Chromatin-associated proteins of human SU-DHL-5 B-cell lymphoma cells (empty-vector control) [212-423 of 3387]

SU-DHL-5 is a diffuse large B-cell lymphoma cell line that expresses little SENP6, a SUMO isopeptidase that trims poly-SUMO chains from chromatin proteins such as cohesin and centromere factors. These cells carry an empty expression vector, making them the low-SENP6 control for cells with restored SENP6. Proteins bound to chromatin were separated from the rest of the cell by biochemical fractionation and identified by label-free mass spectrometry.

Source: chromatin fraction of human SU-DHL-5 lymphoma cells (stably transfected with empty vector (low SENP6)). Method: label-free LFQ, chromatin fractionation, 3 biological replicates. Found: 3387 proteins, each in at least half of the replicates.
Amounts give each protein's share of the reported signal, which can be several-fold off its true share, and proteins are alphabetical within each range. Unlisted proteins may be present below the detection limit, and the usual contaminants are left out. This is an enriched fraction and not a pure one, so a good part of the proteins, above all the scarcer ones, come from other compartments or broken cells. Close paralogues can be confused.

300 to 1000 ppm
Apoptotic chromatin condensation inducer in the nucleus (ACIN1); ATP-citrate synthase (ACLY); Activator of 90 kDa heat shock protein ATPase homolog 1 (AHSA1); Chitobiosyldiphosphodolichol beta-mannosyltransferase (ALG1); Acidic leucine-rich nuclear phosphoprotein 32 family member A (ANP32A); Annexin A11 (ANXA11); DNA repair nuclease/redox regulator APEX1 (APEX1); ADP-ribosylation factor 1 (ARF1); Bifunctional purine biosynthesis protein ATIC (ATIC); BRCA2 and CDKN1A-interacting protein (BCCIP); Ribosome biogenesis protein BRX1 homolog (BRIX1); Bystin (BYSL); Calcyclin-binding protein (CACYBP); Cell cycle and apoptosis regulator protein 2 (CCAR2); T-complex protein 1 subunit gamma (CCT3); T-complex protein 1 subunit delta (CCT4); T-complex protein 1 subunit epsilon (CCT5); T-complex protein 1 subunit zeta (CCT6A); T-complex protein 1 subunit theta (CCT8); HLA class II histocompatibility antigen gamma chain (CD74); Chromodomain-helicase-DNA-binding protein 4 (CHD4); Calcium homeostasis endoplasmic reticulum protein (CHERP); Cytochrome c oxidase subunit 5A, mitochondrial (COX5A).
Cleavage and polyadenylation specificity factor subunit 7 (CPSF7); Rootletin (CROCC); Citrate synthase, mitochondrial (CS); Tyrosine-protein kinase CSK (CSK); DAZ-associated protein 1 (DAZAP1); Deoxycytidine kinase (DCK); DNA damage-binding protein 1 (DDB1); ATP-dependent RNA helicase DDX18 (DDX18); Probable ATP-dependent RNA helicase DDX23 (DDX23); Probable ATP-dependent RNA helicase DDX46 (DDX46); H/ACA ribonucleoprotein complex subunit DKC1 (DKC1); Dihydrolipoyllysine-residue succinyltransferase component of 2-oxoglutarate dehydrogenase complex, mitochondrial (DLST); DnaJ homolog subfamily A member 1 (DNAJA1); DnaJ homolog subfamily C member 8 (DNAJC8); DnaJ homolog subfamily C member 9 (DNAJC9); DNA (cytosine-5)-methyltransferase 1 (DNMT1); Deoxyuridine 5'-triphosphate nucleotidohydrolase, mitochondrial (DUT); Elongation factor 1-delta (EEF1D); 116 kDa U5 small nuclear ribonucleoprotein component (EFTUD2); Eukaryotic translation initiation factor 1 (EIF1); Ribosomal RNA small subunit methyltransferase NEP1 (EMG1); Fatty acid-binding protein 5 (FABP5); Peptidyl-prolyl cis-trans isomerase FKBP5 (FKBP5).
UAP56-interacting factor (FYTTD1); Neutral alpha-glucosidase AB (GANAB); Transcriptional repressor p66-beta (GATAD2B); Rab GDP dissociation inhibitor beta (GDI2); Glutaredoxin-3 (GLRX3); GMP synthase [glutamine-hydrolyzing] (GMPS); Guanine nucleotide-binding protein G(i) subunit alpha-2 (GNAI2); Growth factor receptor-bound protein 2 (GRB2); Gelsolin (GSN); General transcription factor IIF subunit 2 (GTF2F2); General transcription factor II-I (GTF2I); Histone acetyltransferase type B catalytic subunit (HAT1); High mobility group protein B3 (HMGB3); Heterogeneous nuclear ribonucleoprotein A/B (HNRNPAB); Heterogeneous nuclear ribonucleoprotein H2 (HNRNPH2); Heterogeneous nuclear ribonucleoprotein U-like protein 1 (HNRNPUL1); Very-long-chain 3-oxoacyl-CoA reductase (HSD17B12); Gamma-interferon-inducible protein 16 (IFI16); Protein Red (IK); DNA-binding protein Ikaros (IKZF1); Zinc finger protein Aiolos (IKZF3); MICOS complex subunit MIC60 (IMMT); Inosine-5'-monophosphate dehydrogenase 2 (IMPDH2).
Inositol 1,4,5-triphosphate receptor associated 2 (IRAG2); Importin subunit beta-1 (KPNB1); Plastin-2 (LCP1); Lamin-B2 (LMNB2); Putative RNA-binding protein Luc7-like 2 (LUC7L2); Cell growth-regulating nucleolar protein (LYAR); Protein mago nashi homolog 2 (MAGOHB); Muscleblind-like protein 1 (MBNL1); DNA replication licensing factor MCM4 (MCM4); Malate dehydrogenase, mitochondrial (MDH2); Myocyte-specific enhancer factor 2B (MEF2B); Proliferation marker protein Ki-67 (MKI67); DNA mismatch repair protein Msh2 (MSH2); DNA mismatch repair protein Msh6 (MSH6); Moesin (MSN); Metastasis-associated protein MTA2 (MTA2); Mitochondrial carrier homolog 2 (MTCH2); C-1-tetrahydrofolate synthase, cytoplasmic (MTHFD1); Myosin-9 (MYH9); Nicotinamide phosphoribosyltransferase (NAMPT); Nucleosome assembly protein 1-like 4 (NAP1L4); Neutrophil cytosol factor 1 (NCF1/NCF1B/NCF1C); Peptide-N(4)-(N-acetyl-beta-glucosaminyl)asparagine amidase (NGLY1).
Nucleolar protein 58 (NOP58); RNA cytosine C(5)-methyltransferase NSUN2 (NSUN2); Cleavage and polyadenylation specificity factor subunit 5 (NUDT21); Nuclear pore membrane glycoprotein 210 (NUP210); Protein disulfide-isomerase (P4HB); Polyadenylate-binding protein 1 (PABPC1/PABPC3); Polyadenylate-binding protein 2 (PABPN1); Bifunctional phosphoribosylaminoimidazole carboxylase/phosphoribosylaminoimidazole succinocarboxamide synthetase (PAICS); Proliferating cell nuclear antigen (PCNA); Protein disulfide-isomerase A6 (PDIA6); Sister chromatid cohesion protein PDS5 homolog A (PDS5A); Sister chromatid cohesion protein PDS5 homolog B (PDS5B); Pescadillo homolog (PES1); Phosphoglycerate mutase 1 (PGAM1); 6-phosphogluconate dehydrogenase, decarboxylating (PGD); PHD finger protein 6 (PHF6); D-3-phosphoglycerate dehydrogenase (PHGDH); Serine/threonine-protein phosphatase 2A 65 kDa regulatory subunit A alpha isoform (PPP2R1A); Peroxiredoxin-2 (PRDX2); Protein arginine N-methyltransferase 1 (PRMT1); U4/U6 small nuclear ribonucleoprotein Prp31 (PRPF31); Pre-mRNA-processing factor 40 homolog A (PRPF40A); 26S proteasome regulatory subunit 6A (PSMC3).
26S proteasome non-ATPase regulatory subunit 13 (PSMD13); 26S proteasome non-ATPase regulatory subunit 2 (PSMD2); 26S proteasome non-ATPase regulatory subunit 5 (PSMD5); Paraspeckle component 1 (PSPC1); Prothymosin alpha (PTMA); Tyrosine-protein phosphatase non-receptor type 6 (PTPN6); Poly(U)-binding-splicing factor PUF60 (PUF60); Ras-related C3 botulinum toxin substrate 2 (RAC2); mRNA export factor RAE1 (RAE1); Ran-specific GTPase-activating protein (RANBP1); E3 SUMO-protein ligase RanBP2 (RANBP2); Histone-binding protein RBBP7 (RBBP7); RNA-binding protein 25 (RBM25); RNA-binding protein 39 (RBM39); RNA-binding protein 8A (RBM8A); ATP-dependent DNA helicase Q1 (RECQL); Large ribosomal subunit protein uL1 (RPL10A); Large ribosomal subunit protein eL14 (RPL14); Large ribosomal subunit protein eL15 (RPL15); Large ribosomal subunit protein eL18 (RPL18); Large ribosomal subunit protein eL20 (RPL18A); Large ribosomal subunit protein eL22 (RPL22); Large ribosomal subunit protein uL15 (RPL27A).
Large ribosomal subunit protein eL29 (RPL29); Large ribosomal subunit protein uL3 (RPL3); Large ribosomal subunit protein eL6 (RPL6); Large ribosomal subunit protein uL30 (RPL7); Large ribosomal subunit protein eL8 (RPL7A); Large ribosomal subunit protein uL2 (RPL8); Dolichyl-diphosphooligosaccharide--protein glycosyltransferase subunit 1 (RPN1); Small ribosomal subunit protein eS10 (RPS10); Small ribosomal subunit protein uS11 (RPS14); Small ribosomal subunit protein uS9 (RPS16); Small ribosomal subunit protein eS17 (RPS17); Small ribosomal subunit protein uS13 (RPS18); Small ribosomal subunit protein eS26 (RPS26/RPS26P11); Small ribosomal subunit protein uS3 (RPS3); Small ribosomal subunit protein eS1 (RPS3A); Small ribosomal subunit protein uS7 (RPS5); Small ribosomal subunit protein eS6 (RPS6); Small ribosomal subunit protein eS8 (RPS8); Ribosomal RNA processing protein 1 homolog B (RRP1B); RuvB-like 2 (RUVBL2); Scaffold attachment factor B1 (SAFB); Histone deacetylase complex subunit SAP18 (SAP18); SAP domain-containing ribonucleoprotein (SARNP).
Vesicle-trafficking protein SEC22b (SEC22B); Leukocyte elastase inhibitor (SERPINB1); Serpin B9 (SERPINB9); Splicing factor 1 (SF1); Splicing factor 3A subunit 1 (SF3A1); Splicing factor 3A subunit 3 (SF3A3); Splicing factor 3B subunit 1 (SF3B1); Splicing factor 3B subunit 3 (SF3B3); Serine hydroxymethyltransferase, mitochondrial (SHMT2); Solute carrier family 25 member 3 (SLC25A3); ADP/ATP translocase 2 (SLC25A5); SRA stem-loop-interacting RNA-binding protein, mitochondrial (SLIRP); Structural maintenance of chromosomes protein 1A (SMC1A); U5 small nuclear ribonucleoprotein 200 kDa helicase (SNRNP200); U2 small nuclear ribonucleoprotein A' (SNRPA1); Small nuclear ribonucleoprotein Sm D2 (SNRPD2); Small nuclear ribonucleoprotein E (SNRPE); Small nuclear ribonucleoprotein G (SNRPG/SNRPGP15); Signal recognition particle 9 kDa protein (SRP9); Serine/arginine repetitive matrix protein 1 (SRRM1); Serrate RNA effector molecule homolog (SRRT); Serine/arginine-rich splicing factor 11 (SRSF11); Serine/arginine-rich splicing factor 6 (SRSF6).
Lupus La protein (SSB); Single-stranded DNA-binding protein, mitochondrial (SSBP1); Stress-induced-phosphoprotein 1 (STIP1); Heterogeneous nuclear ribonucleoprotein Q (SYNCRIP); Transcription elongation regulator 1 (TCERG1); Treacle protein (TCOF1); T-complex protein 1 subunit alpha (TCP1); Poly(A) RNA polymerase GLD2 (TENT2); Telomeric repeat-binding factor 2-interacting protein 1 (TERF2IP); Translation machinery-associated protein 7 (TMA7); DNA topoisomerase 2-alpha (TOP2A); DNA topoisomerase 2-beta (TOP2B); Nucleoprotein TPR (TPR); Transformer-2 protein homolog alpha (TRA2A); S-adenosyl-L-methionine-dependent tRNA 4-demethylwyosine synthase TYW1 (TYW1/TYW1B); Splicing factor U2AF 35 kDa subunit (U2AF1); Splicing factor U2AF 65 kDa subunit (U2AF2); U2 snRNP-associated SURP motif-containing protein (U2SURP); Ubiquitin-conjugating enzyme E2 L3 (UBE2L3); NEDD8-conjugating enzyme Ubc12 (UBE2M); Ubiquitin carboxyl-terminal hydrolase 5 (USP5); U3 small nucleolar RNA-associated protein 18 homolog (UTP18); Vesicle-associated membrane protein-associated protein A (VAPA).
Transitional endoplasmic reticulum ATPase (VCP); Non-selective voltage-gated ion channel VDAC2 (VDAC2); Exportin-5 (XPO5); 5'-3' exoribonuclease 2 (XRN2); 14-3-3 protein beta/alpha (YWHAB).